== Rattus norvegicus Ap5z1 Adaptor related protein complex 5 subunit zeta 1 [A0A0G2JYJ5] ==

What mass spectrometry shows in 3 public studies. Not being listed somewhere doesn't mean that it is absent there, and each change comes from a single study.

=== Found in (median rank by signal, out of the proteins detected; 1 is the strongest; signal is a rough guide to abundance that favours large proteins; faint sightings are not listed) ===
* cerebellar white matter [rank 1300 of 4900 (1 study)]
* cerebellum molecular layer [rank 1900 of 5100 (1 study)]
* cultured neuronal cells [rank 3500 of 6300 (1 study)]
* NR8383 cells [rank 3900 of 6000 (1 study)]